Homo sapiens MORF4L2 – Mortality factor 4-like protein 2 [Q15014] (entries 1 to 254 of 508)

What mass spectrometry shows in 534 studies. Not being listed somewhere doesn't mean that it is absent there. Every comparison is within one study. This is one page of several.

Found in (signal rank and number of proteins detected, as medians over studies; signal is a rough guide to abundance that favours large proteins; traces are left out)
- olfactory neuroepithelial cells; rank 340 of 2900 (1 study)
- NIH:OVCAR-3 cells; rank 770 of 4900 (1 study)
- mammary xenograft tumor (Homo sapiens with Mus musculus); rank 1200 of 8100 (1 study)
- SK-MEL-2 cells; rank 1300 of 6600 (1 study)
- prostate cancer cells; rank 1400 of 7100 (3 studies, 470 to 4800)
- NCI-H1975 cells; rank 1700 of 7900 (1 study)
- Flp-In T-REx 293 cells; rank 1800 of 8300 (1 study)
- AC16 cells; rank 1600 of 6500 (2 studies, 1500 to 1700)
- iPS cells; rank 1700 of 7100 (2 studies, 1400 to 2000)
- MFM223 and MDA-MB-231 cells; rank 1700 of 6900 (1 study)
- AsPC-1 cells; rank 1700 of 6700 (1 study)
- trophectoderm-like cells; rank 2000 of 8600 (1 study)
- EBC-1 cells; rank 1800 of 7100 (1 study)
- NCI-H929 cells; rank 2000 of 8500 (1 study)
- UM-UC-3 cells; rank 1600 of 5200 (1 study)
- HD-MB03 cells; rank 1400 of 4300 (2 studies, 1200 to 1600)
- TIG-3 cells; rank 1800 of 6700 (1 study)
- EA.hy926 cells; rank 2000 of 7900 (2 studies, 1600 to 2300)
- neurons; rank 1700 of 5800 (1 study)
- NCI-H2030 cells; rank 1800 of 6200 (1 study)
- RPE-1 cells; rank 1500 of 4600 (1 study)
- SK-MEL-147 cells; rank 2000 of 8000 (1 study)
- BeWo b30 cells; rank 1500 of 4000 (1 study)
- CHME3 cells; rank 1400 of 3800 (1 study)
- JHOC-5 cells; rank 1900 of 6900 (2 studies, 1800 to 2000)
- H441 cells; rank 2100 of 7700 (2 studies, 1900 to 2200)
- LM2 cells; rank 2000 of 7400 (1 study)
- Ishikawa cells; rank 2000 of 6800 (1 study)
- HEL cells; rank 1800 of 5500 (1 study)
- OMM2.5 cells; rank 1400 of 3400 (1 study)
- double-positive cells; rank 1900 of 5800 (1 study)
- H1299 cells; rank 1900 of 5900 (2 studies, 1300 to 2500)
- mammary epithelial and breast cancer cell lines; rank 1700 of 4300 (1 study)
- NCI-H1568 cells; rank 2100 of 7200 (1 study)
- HEK293T cells; rank 1900 of 5700 (28 studies, middle half 1600 to 2500)
- ES-2 cells; rank 1800 of 4800 (1 study)
- NCI-H23 cells; rank 2000 of 6100 (2 studies, 1800 to 2200)
- OVCAR-3 cells; rank 2400 of 8700 (2 studies, 2200 to 2600)
- Panc-1 cells; rank 2100 of 6600 (5 studies, 1800 to 2800)
- iPSC-derived cardiomyocytes; rank 2400 of 8600 (2 studies, 590 to 4200)
- articular chondrocytes; rank 2200 of 7200 (1 study)
- LPS141 cells; rank 2200 of 6600 (1 study)
- SW480 cells; rank 2200 of 6900 (7 studies, 1100 to 3000)
- neural progenitor cells; rank 2300 of 7300 (3 studies, 1600 to 4500)
- OVCAR-8 cells; rank 2200 of 6600 (1 study)
- BLM cells; rank 2400 of 7700 (1 study)
- melanoma cells; rank 2300 of 7400 (1 study)
- 293T cells; rank 2400 of 7600 (1 study)
- 22Rv1 cells; rank 2000 of 5200 (7 studies, 560 to 4500)
- HPB-ALL cells; rank 1500 of 3200 (1 study)
- OECM-1 cells; rank 2200 of 6700 (1 study)
- 293T cells (Homo sapiens with Severe acute respiratory syndrome coronavirus 2); rank 2400 of 7600 (1 study)
- HK-2 cells (Homo sapiens with Severe acute respiratory syndrome coronavirus 2); rank 1800 of 4300 (1 study)
- brainstem organoids; rank 1500 of 3000 (1 study)
- HMC3 cells; rank 2500 of 8100 (2 studies, 2400 to 2600)
- GSC456 glioblastoma stem cells; rank 2400 of 7000 (1 study)
- pluripotent stem cells; rank 2100 of 5600 (1 study)
- Caco-2 cells; rank 2400 of 7100 (2 studies, 1500 to 3200)
- aortic smooth muscle cells; rank 2100 of 5300 (1 study)
- SK-MEL-239 cells; rank 1900 of 4700 (1 study)
- JJN-3 cells; rank 2600 of 8400 (1 study)
- lymphoma cell lines; rank 2700 of 9100 (1 study)
- skeletal muscle fibers; rank 1600 of 3200 (1 study)
- HPAC cells; rank 2300 of 6100 (1 study)
- A431/CCKBR cells; rank 1700 of 3500 (1 study)
- T-ALL cells; rank 2500 of 7500 (1 study)
- BE(2)-C cells; rank 2100 of 5400 (2 studies, 1500 to 2700)
- HT-29 cells; rank 2700 of 8300 (4 studies, 1200 to 2700)
- 1BR3-hTERT cells; rank 2600 of 7400 (1 study)
- induced pluripotent stem cells; rank 2600 of 7800 (12 studies, middle half 2000 to 3300)
- MD55A3 cells; rank 2600 of 7700 (1 study)
- MDA-MB-435 cells; rank 1400 of 2000 (1 study)
- ACH-3P cells; rank 1500 of 2600 (1 study)
- neuroblastoma cells; rank 1900 of 3800 (1 study)
- OVSAHO cells; rank 2100 of 5000 (1 study)
- iPSC-derived neural cells; rank 2800 of 8300 (1 study)
- QBI-293 cells; rank 2600 of 7000 (1 study)
- KM12C cells; rank 2600 of 6800 (1 study)
- embryoid bodies; rank 2700 of 7200 (1 study)
- LNCaP cells; rank 2500 of 6100 (6 studies, 1400 to 6100)
- medulloblastoma; rank 2800 of 8200 (1 study)
- T cells; rank 2300 of 5400 (1 study)
- HT-1080 cells; rank 2800 of 8200 (3 studies, 2300 to 4100)
- VL-17A cells; rank 2500 of 6100 (1 study)
- medulloblastoma tumor; rank 2900 of 8300 (1 study)
- T-REx-293 cells; rank 2700 of 7100 (2 studies, 2600 to 2800)
- RKO cells; rank 2700 of 7100 (4 studies, 1800 to 3600)
- MDA-MB-231 cells; rank 2400 of 5700 (19 studies, middle half 2000 to 3300)
- LX-2 cells; rank 2700 of 7300 (2 studies, 2200 to 3300)
- KYSE-270 cells; rank 2900 of 8300 (1 study)
- HEK293 cells; rank 2700 of 7100 (32 studies, middle half 2100 to 3100)
- Calu-3 cells; rank 2800 of 7400 (2 studies)
- A431 cells; rank 2900 of 7900 (3 studies, 2800 to 3400)
- bladder cancer cell lines; rank 2300 of 4900 (1 study)
- ChiPS4 cells; rank 2000 of 3900 (1 study)
- brain organoids (Homo sapiens with Oropouche virus); rank 2400 of 5200 (1 study)
- WM239A cells; rank 2800 of 7200 (1 study)
- HepG2 cells; rank 2900 of 7800 (11 studies, middle half 2600 to 4000)
- SF188 cells; rank 1700 of 2800 (1 study)
- Jurkat cells; rank 2700 of 6500 (13 studies, middle half 2000 to 3000)
- LNCaP AI cells; rank 2700 of 6700 (1 study)
- SK-N-BE(2) cells; rank 2700 of 6600 (2 studies, 2000 to 3400)
- HFFF-TERT fibroblasts (Homo sapiens with human cytomegalovirus); rank 2500 of 5800 (1 study)
- U937 cells; rank 2400 of 5400 (4 studies, 2400 to 2900)
- dermal microvascular endothelial cells; rank 2700 of 6700 (2 studies, 2300 to 3100)
- MCF-7 cells; rank 2700 of 6700 (16 studies, middle half 2100 to 3000)
- SW620 cells; rank 2700 of 6800 (3 studies, 1600 to 2800)
- SNU-C5 cells; rank 3000 of 8000 (1 study)
- SNU-C5 cells (Homo sapiens with Escherichia coli); rank 3200 of 9100 (1 study)
- RC-K8 cells; rank 3000 of 7800 (1 study)
- HaCaT cells; rank 3100 of 8400 (3 studies, 2400 to 3200)
- H9 embryonic stem cells; rank 2300 of 4600 (1 study)
- DLD-1 cells; rank 3200 of 8900 (3 studies, 1100 to 3600)
- NB1 cells; rank 3100 of 8300 (2 studies, 2900 to 3300)
- SEM cells; rank 3100 of 8100 (1 study)
- KM12SM cells; rank 2800 of 6700 (1 study)
- HAP1 cells; rank 2900 of 7100 (9 studies, middle half 1600 to 3300)
- leukemic stem/progenitor cells; rank 3000 of 7800 (1 study)
- Huh7 cells (Homo sapiens with Severe acute respiratory syndrome coronavirus 2); rank 2700 of 5900 (2 studies, 2300 to 3000)
- NT2-D1 cells; rank 2400 of 4800 (1 study)
- embryonic stem cells; rank 3000 of 7200 (5 studies, 2200 to 3000)
- A375R cells; rank 2600 of 5600 (1 study)
- BT-474 cells; rank 3200 of 8000 (2 studies, 2900 to 3500)
- mobilized peripheral blood CD34+ cells; rank 3200 of 8300 (1 study)
- CD8+ CAR-T cells; rank 2800 of 6400 (1 study)
- hESC-derived organoids; rank 3000 of 7200 (1 study)
- A549 cells; rank 3100 of 7300 (17 studies, middle half 2700 to 4200)
- H460 cells; rank 2500 of 4800 (2 studies, 2100 to 2900)
- Huh7 xenograft tumor (Homo sapiens with Mus musculus); rank 2400 of 4400 (1 study)
- granulosa cells; rank 2700 of 5700 (1 study)
- Huh7 cells; rank 3100 of 7400 (9 studies, middle half 2500 to 3800)
- MDA-MB-468 cells; rank 3400 of 8800 (2 studies, 3300 to 3500)
- IGROV1 cells; rank 2600 of 5200 (1 study)
- telencephalic organoids; rank 2800 of 5900 (1 study)
- Merkel cell carcinoma xenograft tumor (Homo sapiens with Mus musculus); rank 3800 of 11000 (1 study)
- pericytes (Homo sapiens with Severe acute respiratory syndrome coronavirus 2); rank 3000 of 6500 (1 study)
- MCF7 and T47D cells; rank 3200 of 7400 (1 study)
- soleus muscle; rank 2800 of 5800 (1 study)
- MO3.13 cells; rank 2100 of 3200 (1 study)
- HaCaT cells (Homo sapiens with Human alphaherpesvirus 1); rank 2800 of 5800 (1 study)
- pancreatic cancer cell lines; rank 2200 of 3500 (1 study)
- neural stem cells; rank 3400 of 8400 (2 studies, 2300 to 4600)
- LS1034 cells; rank 3400 of 7900 (1 study)
- RD cells; rank 3300 of 7700 (2 studies, 3200 to 3500)
- AML cells; rank 3100 of 6600 (1 study)
- pericytes (Homo sapiens with Human immunodeficiency virus 1 with Severe acute respiratory syndrome coronavirus 2); rank 3100 of 6500 (1 study)
- MOLM-13 cells; rank 3300 of 7600 (2 studies, 2600 to 4000)
- dermal fibroblasts; rank 2900 of 5900 (3 studies, 2300 to 3800)
- OCI-AML2 cells; rank 2800 of 5200 (2 studies, 2500 to 3100)
- prostate cancer organoids; rank 3200 of 7100 (1 study)
- Mast97 cells; rank 3600 of 8700 (1 study)
- SIG-M5 cells; rank 2900 of 5800 (1 study)
- GAMG cells; rank 3200 of 7000 (2 studies, 3000 to 3400)
- PSN1 cells; rank 3600 of 8900 (1 study)
- MV4-11 cells; rank 3300 of 7400 (3 studies, 3000 to 3800)
- SiHa cells (Homo sapiens with Human papillomavirus type 16); rank 2400 of 3900 (1 study)
- KM12L4a cells; rank 2900 of 5600 (1 study)
- PC-3 cells; rank 3400 of 7500 (4 studies, 1400 to 4200)
- KCNR cells; rank 3700 of 8700 (1 study)
- SU.86.86 cells; rank 3500 of 7900 (1 study)
- THP-1 cells; rank 3100 of 6200 (6 studies, 2500 to 3700)
- A673 cells; rank 3100 of 6300 (1 study)
- KM12 cells; rank 2900 of 5500 (2 studies, 2500 to 3300)
- GP2d cells; rank 3100 of 6200 (1 study)
- C-28/I2 cells; rank 2400 of 3800 (1 study)
- HFF-1 cells; rank 3400 of 7200 (2 studies, 3100 to 3600)
- PLB-985 cells; rank 3000 of 5900 (1 study)
- MIA PaCa-2 cells; rank 3100 of 6100 (7 studies, 1300 to 3400)
- lung tumor; rank 3300 of 6800 (2 studies, 2300 to 4200)
- tumor; rank 3200 of 6200 (1 study)
- U2OS cells; rank 3400 of 7000 (8 studies, middle half 2900 to 4200)
- AGS cells; rank 3200 of 6500 (2 studies, 2900 to 3600)
- OE33 cells; rank 2400 of 3700 (1 study)
- U-87 MG cells; rank 3400 of 7400 (1 study)
- SKOV3-IP1 cells; rank 3200 of 6300 (1 study)
- OPM-2 cells; rank 3600 of 8100 (1 study)
- Hs 578T cells; rank 3000 of 5500 (1 study)
- Huh7 cells (Homo sapiens with MERS coronavirus); rank 3300 of 6900 (1 study)
- PL-21 cells; rank 3100 of 5700 (1 study)
- glioblastoma cells; rank 3800 of 8700 (2 studies, 3000 to 4500)
- NB4 cells; rank 3100 of 6000 (1 study)
- MOLT-4 cells; rank 2900 of 5000 (1 study)
- A549 cells (Homo sapiens with Influenza B virus); rank 3000 of 5300 (1 study)
- SUM159PT cells; rank 3100 of 6000 (4 studies, 2500 to 4300)
- kidney tubular epithelial cells; rank 3900 of 9200 (1 study)
- HCT116 cells; rank 3300 of 6700 (17 studies, middle half 2800 to 3600)
- Kasumi-1 cells; rank 3100 of 5900 (1 study)
- SH-SY5Y cells; rank 3700 of 8400 (9 studies, middle half 3700 to 4000)
- SK-OV-3 cells; rank 2800 of 4900 (2 studies, 2700 to 3000)
- K562 cells; rank 3400 of 7000 (15 studies, middle half 2800 to 3800)
- A549 cells (Homo sapiens with Influenza A virus); rank 3400 of 7100 (4 studies, 2000 to 5300)
- KBM-7 cells; rank 3600 of 7500 (1 study)
- HUVEC; rank 3600 of 7500 (4 studies, 2800 to 5400)
- myotubes; rank 2900 of 4800 (1 study)
- iPSC-derived dopaminergic neurons; rank 3900 of 8800 (1 study)
- OCI-Ly1 cells; rank 3700 of 7900 (1 study)
- MEL202 R625G-DEG cells; rank 3700 of 7900 (1 study)
- LM3 cells; rank 3000 of 5300 (1 study)
- breast; rank 3200 of 5900 (1 study)
- luminal progenitor cells; rank 3200 of 5800 (1 study)
- CaOV3 cells; rank 3000 of 5000 (1 study)
- A549-hACE2 cells; rank 3400 of 6700 (1 study)
- RS4;11 cells; rank 3200 of 5800 (1 study)
- MM6 cells; rank 3200 of 5900 (1 study)
- LS174T cells; rank 3300 of 6000 (1 study)
- SKM-1 cells; rank 3300 of 6000 (1 study)
- CD4+ T cells; rank 3700 of 7700 (2 studies, 2800 to 4600)
- mesenchymal stem cells; rank 3300 of 6300 (1 study)
- colon organoids; rank 3700 of 7500 (1 study)
- iPSC-derived midbrain progenitor cells; rank 3500 of 6700 (1 study)
- H4 cells; rank 3000 of 5100 (1 study)
- OCI-AML3 cells; rank 2800 of 4300 (3 studies, 2300 to 3800)
- COR-L24 cells; rank 3900 of 8500 (1 study)
- LS180 cells; rank 4500 of 11000 (1 study)
- cerebral organoids; rank 3500 of 6800 (3 studies, 1400 to 4000)
- Caco-2 cells (Homo sapiens with Severe acute respiratory syndrome coronavirus 2); rank 3400 of 6300 (2 studies, 3400 to 3500)
- SD-1 cells; rank 3200 of 5700 (1 study)
- cholangiocytes; rank 3700 of 7500 (1 study)
- naive pluripotent stem cells; rank 2800 of 4300 (1 study)
- pericytes; rank 3500 of 6500 (1 study)
- Mono-Mac-6 cells; rank 3300 of 6000 (1 study)
- cortical organoids; rank 3000 of 4900 (1 study)
- A549-hACE2 cells (Homo sapiens with Severe acute respiratory syndrome coronavirus 2); rank 3500 of 6700 (1 study)
- MAST109 cells; rank 4000 of 8700 (1 study)
- SNU-423 cells; rank 3500 of 6600 (1 study)
- induced hepatocytes; rank 3300 of 5900 (1 study)
- iPSC-derived astrocytes (Homo sapiens with JC polyomavirus); rank 3800 of 7600 (1 study)
- A375 cells; rank 3600 of 6800 (7 studies, 1600 to 4100)
- Calu-3 cells (Homo sapiens with Severe acute respiratory syndrome coronavirus 2); rank 3800 of 7400 (3 studies, 2800 to 3900)
- HEK293A cells; rank 2900 of 4400 (1 study)
- UT-7 cells; rank 3400 of 5900 (1 study)
- iPSC-derived cardiomyocyte differentiation culture; rank 2900 of 4400 (1 study)
- SW1463 cells; rank 4100 of 8600 (1 study)
- HEK293 Flp-In cells; rank 4100 of 8400 (1 study)
- foreskin fibroblasts; rank 3800 of 7200 (1 study)
- SK-N-BE(2)-C cells; rank 3100 of 4700 (1 study)
- cultured breast cell line; rank 3700 of 6900 (1 study)
- SK-N-BE(2) cells (Homo sapiens with Human alphaherpesvirus 3); rank 3400 of 5600 (1 study)
- A2780 cells; rank 3900 of 7600 (2 studies, 2900 to 4900)
- liver metastasis; rank 3800 of 7000 (1 study)
- HCT-15 cells; rank 3500 of 5900 (2 studies)
- A549-ACE2 cells (Homo sapiens with Severe acute respiratory syndrome coronavirus 2); rank 3400 of 5400 (2 studies, 2900 to 3800)
- colorectal tumor; rank 4600 of 10000 (1 study)
- SW1990 cells; rank 3800 of 7000 (1 study)
- Flp-In 293 cells; rank 4000 of 7700 (1 study)
- MCF10A cells; rank 3900 of 7300 (4 studies, 3600 to 4300)
- HL-60 cells; rank 3400 of 5500 (2 studies, 2900 to 4000)
- SaOS-2 cells; rank 3900 of 7000 (1 study)
- NALM-6 cells; rank 4200 of 8100 (1 study)
- Huh7 cells (Homo sapiens with SARS coronavirus); rank 3700 of 6500 (1 study)
- MM.1S cells; rank 3700 of 6400 (4 studies, 2700 to 5000)
- stem cell-derived cerebral organoids; rank 3500 of 5600 (1 study)
- fibroblasts; rank 4000 of 7500 (2 studies, 3600 to 4400)
- iPSC-derived cardiac cells; rank 3900 of 6800 (1 study)